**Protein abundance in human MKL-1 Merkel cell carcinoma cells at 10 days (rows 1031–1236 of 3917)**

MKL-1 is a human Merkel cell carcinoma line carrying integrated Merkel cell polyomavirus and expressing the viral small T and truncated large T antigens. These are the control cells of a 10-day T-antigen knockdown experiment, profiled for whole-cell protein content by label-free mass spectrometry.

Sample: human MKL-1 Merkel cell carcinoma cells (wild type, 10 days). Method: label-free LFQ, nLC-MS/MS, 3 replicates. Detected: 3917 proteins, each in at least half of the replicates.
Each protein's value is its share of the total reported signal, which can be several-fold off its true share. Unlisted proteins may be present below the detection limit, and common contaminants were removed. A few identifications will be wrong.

rank,gene,accession,description,abundance (ppm)
1031,GRB2,P62993,Growth factor receptor-bound protein 2,150
1032,SLC7A5,Q01650,Large neutral amino acids transporter small subunit 1,150
1033,HDHD5,Q9BXW7,Haloacid dehalogenase-like hydrolase domain-containing 5,150
1034,DNAJA2,O60884,DnaJ homolog subfamily A member 2,150
1035,OAS3,Q9Y6K5,2'-5'-oligoadenylate synthase 3,150
1036,SCFD1,Q8WVM8,Sec1 family domain-containing protein 1,150
1037,ADSS2,P30520,Adenylosuccinate synthetase isozyme 2,150
1038,NAGK,Q9UJ70,N-acetyl-D-glucosamine kinase,150
1039,ARL8A,Q96BM9,ADP-ribosylation factor-like protein 8A,150
1040,CLASP1,Q7Z460,CLIP-associating protein 1,150
1041,SF3A2,Q15428,Splicing factor 3A subunit 2,150
1042,HDLBP,Q00341,Vigilin,150
1043,DNM1,Q05193,Dynamin-1,150
1044,BCAP31,P51572,B-cell receptor-associated protein 31,150
1045,PCP4,P48539,Calmodulin regulator protein PCP4,150
1046,RAB10,P61026,Ras-related protein Rab-10,150
1047,TUBB2B,Q9BVA1,Tubulin beta-2B chain,150
1048,NEFL,P07196,Neurofilament light polypeptide,150
1049,ARPC1A,Q92747,Actin-related protein 2/3 complex subunit 1A,150
1050,AIMP2,Q13155,Aminoacyl tRNA synthase complex-interacting multifunctional protein 2,150
1051,MDN1,Q9NU22,Midasin,150
1052,INPPL1,O15357,"Phosphatidylinositol 3,4,5-trisphosphate 5-phosphatase 2",150
1053,PPP1R7,Q15435,Protein phosphatase 1 regulatory subunit 7,150
1054,RTN4,Q9NQC3,Reticulon-4,150
1055,GTPBP1,O00178,GTP-binding protein 1,150
1056,GLG1,Q92896,Golgi apparatus protein 1,150
1057,THOP1,P52888,Thimet oligopeptidase,150
1058,EIF4E,P06730,Eukaryotic translation initiation factor 4E,150
1059,CNP,P09543,"2',3'-cyclic-nucleotide 3'-phosphodiesterase",150
1060,MCTS1,Q9ULC4,Malignant T-cell-amplified sequence 1,150
1061,RIF1,Q5UIP0,Telomere-associated protein RIF1,150
1062,XPO7,Q9UIA9,Exportin-7,150
1063,PLS3,P13797,Plastin-3,150
1064,APEH,P13798,Acylamino-acid-releasing enzyme,150
1065,CADPS,Q9ULU8,Calcium-dependent secretion activator 1,150
1066,SUCLA2,Q9P2R7,"Succinate--CoA ligase [ADP-forming] subunit beta, mitochondrial",150
1067,MRE11,P49959,Double-strand break repair protein MRE11,150
1068,PGRMC1,O00264,Membrane-associated progesterone receptor component 1,150
1069,SMS,P52788,Spermine synthase,150
1070,FAM162A,Q96A26,Protein FAM162A,150
1071,SNRPG/SNRPGP15,P62308,Small nuclear ribonucleoprotein G,150
1072,NUP160,Q12769,Nuclear pore complex protein Nup160,150
1073,DNAJA1,P31689,DnaJ homolog subfamily A member 1,150
1074,SCP2,P22307,Sterol carrier protein 2,150
1075,UQCRH,P07919,"Cytochrome b-c1 complex subunit 6, mitochondrial",150
1076,VTA1,Q9NP79,Vacuolar protein sorting-associated protein VTA1 homolog,140
1077,G3BP2,Q9UN86,Ras GTPase-activating protein-binding protein 2,140
1078,RFC4,P35249,Replication factor C subunit 4,140
1079,UBAP2L,Q14157,Ubiquitin-associated protein 2-like,140
1080,CSNK2B,P67870,Casein kinase II subunit beta,140
1081,PPP1R12A,O14974,Protein phosphatase 1 regulatory subunit 12A,140
1082,ABHD14B,Q96IU4,Putative protein-lysine deacylase ABHD14B,140
1083,ISOC1,Q96CN7,Isochorismatase domain-containing protein 1,140
1084,HEXA,P06865,Beta-hexosaminidase subunit alpha,140
1085,MAP2K2,P36507,Dual specificity mitogen-activated protein kinase kinase 2,140
1086,GMFB,P60983,Glia maturation factor beta,140
1087,CD2AP,Q9Y5K6,CD2-associated protein,140
1088,ZNF207,O43670,BUB3-interacting and GLEBS motif-containing protein ZNF207,140
1089,VCL,P18206,Vinculin,140
1090,NDUFS3,O75489,"NADH dehydrogenase [ubiquinone] iron-sulfur protein 3, mitochondrial",140
1091,VASP,P50552,Vasodilator-stimulated phosphoprotein,140
1092,SRRM1,Q8IYB3,Serine/arginine repetitive matrix protein 1,140
1093,SRM,P19623,Spermidine synthase,140
1094,AQR,O60306,RNA helicase aquarius,140
1095,LARP1,Q6PKG0,La-related protein 1,140
1096,EIF3J,O75822,Eukaryotic translation initiation factor 3 subunit J,140
1097,PPP2R5D,Q14738,Serine/threonine-protein phosphatase 2A 56 kDa regulatory subunit delta isoform,140
1098,PABPC4,Q13310,Polyadenylate-binding protein 4,140
1099,CSTF3,Q12996,Cleavage stimulation factor subunit 3,140
1100,ATP13A1,Q9HD20,Endoplasmic reticulum transmembrane helix translocase,140
1101,IDH3A,P50213,"Isocitrate dehydrogenase [NAD] subunit alpha, mitochondrial",140
1102,TBC1D15,Q8TC07,TBC1 domain family member 15,140
1103,SIN3A,Q96ST3,Paired amphipathic helix protein Sin3a,140
1104,SACM1L,Q9NTJ5,Phosphatidylinositol-3-phosphatase SAC1,140
1105,NUP155,O75694,Nuclear pore complex protein Nup155,140
1106,CHCHD3,Q9NX63,MICOS complex subunit MIC19,140
1107,ACP1,P24666,Low molecular weight phosphotyrosine protein phosphatase,140
1108,AP1B1,Q10567,AP-1 complex subunit beta-1,140
1109,MYBBP1A,Q9BQG0,Myb-binding protein 1A,140
1110,CUL2,Q13617,Cullin-2,140
1111,BTF3L4,Q96K17,Transcription factor BTF3 homolog 4,140
1112,TSN,Q15631,Translin,140
1113,CTTN,Q14247,Src substrate cortactin,140
1114,SSBP1,Q04837,"Single-stranded DNA-binding protein, mitochondrial",140
1115,NELFB,Q8WX92,Negative elongation factor B,140
1116,EXOSC10,Q01780,Exosome complex component 10,140
1117,CSNK2A2,P19784,Casein kinase II subunit alpha',140
1118,CYB5B,O43169,Cytochrome b5 type B,140
1119,RAP1GDS1,P52306,Rap1 GTPase-GDP dissociation stimulator 1,140
1120,PCBD1,P61457,Pterin-4-alpha-carbinolamine dehydratase,140
1121,LNPEP,Q9UIQ6,Leucyl-cystinyl aminopeptidase,140
1122,EPHX1,P07099,Epoxide hydrolase 1,140
1123,PLP2,Q04941,Proteolipid protein 2,140
1124,ALDH18A1,P54886,Delta-1-pyrroline-5-carboxylate synthase,140
1125,VPS4B,O75351,Vacuolar protein sorting-associated protein 4B,140
1126,USO1,O60763,General vesicular transport factor p115,140
1127,ACYP1,P07311,Acylphosphatase-1,140
1128,GRPEL1,Q9HAV7,"GrpE protein homolog 1, mitochondrial",140
1129,EIF6,P56537,Eukaryotic translation initiation factor 6,140
1130,DHX30,Q7L2E3,ATP-dependent RNA helicase DHX30,140
1131,DPM1,O60762,Dolichol-phosphate mannosyltransferase subunit 1,130
1132,PDXP,Q96GD0,Chronophin,130
1133,ENOPH1,Q9UHY7,Enolase-phosphatase E1,130
1134,TXNL1,O43396,Thioredoxin-like protein 1,130
1135,DOCK7,Q96N67,Dedicator of cytokinesis protein 7,130
1136,CSTB,P04080,Cystatin-B,130
1137,SUN2,Q9UH99,SUN domain-containing protein 2,130
1138,THUMPD1,Q9NXG2,THUMP domain-containing protein 1,130
1139,PSPH,P78330,Phosphoserine phosphatase,130
1140,THEM6,Q8WUY1,Protein THEM6,130
1141,PELP1,Q8IZL8,"Proline-, glutamic acid- and leucine-rich protein 1",130
1142,OXSR1,O95747,Serine/threonine-protein kinase OSR1,130
1143,TMED7,Q9Y3B3,Transmembrane emp24 domain-containing protein 7,130
1144,FKBP5,Q13451,Peptidyl-prolyl cis-trans isomerase FKBP5,130
1145,DNAJB1,P25685,DnaJ homolog subfamily B member 1,130
1146,SH3GLB2,Q9NR46,Endophilin-B2,130
1147,CARHSP1,Q9Y2V2,Calcium-regulated heat-stable protein 1,130
1148,NIT2,Q9NQR4,Omega-amidase NIT2,130
1149,CDC37,Q16543,Hsp90 co-chaperone Cdc37,130
1150,SBDS,Q9Y3A5,Ribosome maturation protein SBDS,130
1151,DAD1,P61803,Dolichyl-diphosphooligosaccharide--protein glycosyltransferase subunit DAD1,130
1152,MYO1C,O00159,Unconventional myosin-Ic,130
1153,NCAPD2,Q15021,Condensin complex subunit 1,130
1154,ATP1B3,P54709,Sodium/potassium-transporting ATPase subunit beta-3,130
1155,LSS,P48449,Lanosterol synthase,130
1156,SEC11A,P67812,Signal peptidase complex catalytic subunit SEC11A,130
1157,SSR1,P43307,Translocon-associated protein subunit alpha,130
1158,GSR,P00390,"Glutathione reductase, mitochondrial",130
1159,KIF2A,O00139,Kinesin-like protein KIF2A,130
1160,SNRNP40,Q96DI7,U5 small nuclear ribonucleoprotein 40 kDa protein,130
1161,GAR1,Q9NY12,H/ACA ribonucleoprotein complex subunit 1,130
1162,HEXB,P07686,Beta-hexosaminidase subunit beta,130
1163,ADSL,P30566,Adenylosuccinate lyase,130
1164,MAPK1,P28482,Mitogen-activated protein kinase 1,130
1165,RPS6KA1,Q15418,Ribosomal protein S6 kinase alpha-1,130
1166,AP3D1,O14617,AP-3 complex subunit delta-1,130
1167,DYNLRB1/DYNLRB2,Q9NP97,Dynein light chain roadblock-type 1,130
1168,CRIP1,P50238,Cysteine-rich protein 1,130
1169,RABL6,Q3YEC7,Rab-like protein 6,130
1170,GPS1,Q13098,COP9 signalosome complex subunit 1,130
1171,STRBP,Q96SI9,Spermatid perinuclear RNA-binding protein,130
1172,TNIK,Q9UKE5,TRAF2 and NCK-interacting protein kinase,130
1173,ATAD3A,Q9NVI7,ATPase family AAA domain-containing protein 3A,130
1174,INA,Q16352,Alpha-internexin,130
1175,HADHA,P40939,"Trifunctional enzyme subunit alpha, mitochondrial",130
1176,NCAPD3,P42695,Condensin-2 complex subunit D3,120
1177,ATP6V0D1,P61421,V-type proton ATPase subunit d 1,120
1178,ATXN10,Q9UBB4,Ataxin-10,120
1179,EIF2AK2,P19525,"Interferon-induced, double-stranded RNA-activated protein kinase",120
1180,NDUFA9,Q16795,"NADH dehydrogenase [ubiquinone] 1 alpha subcomplex subunit 9, mitochondrial",120
1181,PRPS1,P60891,Ribose-phosphate pyrophosphokinase 1,120
1182,GSTO1,P78417,Glutathione S-transferase omega-1,120
1183,QDPR,P09417,Dihydropteridine reductase,120
1184,TM9SF2,Q99805,Transmembrane 9 superfamily member 2,120
1185,ALDH2,P05091,"Aldehyde dehydrogenase, mitochondrial",120
1186,SEC22B,O75396,Vesicle-trafficking protein SEC22b,120
1187,FLAD1,Q8NFF5,FAD synthase,120
1188,LMAN1,P49257,Protein ERGIC-53,120
1189,RBM17,Q96I25,Splicing factor 45,120
1190,ABRACL,Q9P1F3,Costars family protein ABRACL,120
1191,LSM4,Q9Y4Z0,U6 snRNA-associated Sm-like protein LSm4,120
1192,ZNF638,Q14966,Zinc finger protein 638,120
1193,SARM1,Q6SZW1,NAD(+) hydrolase SARM1,120
1194,DNAJB11,Q9UBS4,DnaJ homolog subfamily B member 11,120
1195,TNPO2,O14787,Transportin-2,120
1196,NDUFS1,P28331,"NADH-ubiquinone oxidoreductase 75 kDa subunit, mitochondrial",120
1197,CTBP1,Q13363,C-terminal-binding protein 1,120
1198,UQCRFS1/UQCRFS1P1,P47985,"Cytochrome b-c1 complex subunit Rieske, mitochondrial",120
1199,PRPSAP1,Q14558,Phosphoribosyl pyrophosphate synthase-associated protein 1,120
1200,PFDN2,Q9UHV9,Prefoldin subunit 2,120
1201,CPSF7,Q8N684,Cleavage and polyadenylation specificity factor subunit 7,120
1202,BCAS2,O75934,Pre-mRNA-splicing factor SPF27,120
1203,RPRD1A,Q96P16,Regulation of nuclear pre-mRNA domain-containing protein 1A,120
1204,COPS6,Q7L5N1,COP9 signalosome complex subunit 6,120
1205,UBXN1,Q04323,UBX domain-containing protein 1,120
1206,HMGN5,P82970,High mobility group nucleosome-binding domain-containing protein 5,120
1207,RPS4Y1,P22090,"Small ribosomal subunit protein eS4, Y isoform 1",120
1208,HGS,O14964,Hepatocyte growth factor-regulated tyrosine kinase substrate,120
1209,TSNAX,Q99598,Translin-associated protein X,120
1210,GK/GK3,P32189,Glycerol kinase,120
1211,TFAM,Q00059,"Transcription factor A, mitochondrial",120
1212,RAB3GAP2,Q9H2M9,Rab3 GTPase-activating protein non-catalytic subunit,120
1213,ESRP1,Q6NXG1,Epithelial splicing regulatory protein 1,120
1214,CAPZA2,P47755,F-actin-capping protein subunit alpha-2,120
1215,SKP1,P63208,S-phase kinase-associated protein 1,120
1216,MTOR,P42345,Serine/threonine-protein kinase mTOR,120
1217,SEPTIN11,Q9NVA2,Septin-11,120
1218,NUP50,Q9UKX7,Nuclear pore complex protein Nup50,120
1219,EIF4B,P23588,Eukaryotic translation initiation factor 4B,120
1220,HPF1,Q9NWY4,Histone PARylation factor 1,120
1221,DRG1,Q9Y295,Developmentally-regulated GTP-binding protein 1,120
1222,PTPA,Q15257,Serine/threonine-protein phosphatase 2A activator,120
1223,RPA2,P15927,Replication protein A 32 kDa subunit,120
1224,TRRAP,Q9Y4A5,Transformation/transcription domain-associated protein,120
1225,PDAP1,Q13442,28 kDa heat- and acid-stable phosphoprotein,120
1226,SLC1A4,P43007,Neutral amino acid transporter A,120
1227,CNPY3,Q9BT09,Protein canopy homolog 3,120
1228,ACSF2,Q96CM8,"Medium-chain acyl-CoA ligase ACSF2, mitochondrial",120
1229,BRIX1,Q8TDN6,Ribosome biogenesis protein BRX1 homolog,120
1230,FIP1L1,Q6UN15,Pre-mRNA 3'-end-processing factor FIP1,120
1231,SNX2,O60749,Sorting nexin-2,120
1232,VPS29,Q9UBQ0,Vacuolar protein sorting-associated protein 29,120
1233,POLDIP3,Q9BY77,Polymerase delta-interacting protein 3,120
1234,ARPC3,O15145,Actin-related protein 2/3 complex subunit 3,120
1235,SCCPDH,Q8NBX0,Saccharopine dehydrogenase-like oxidoreductase,120
1236,EIF1AY,O14602,"Eukaryotic translation initiation factor 1A, Y-chromosomal",120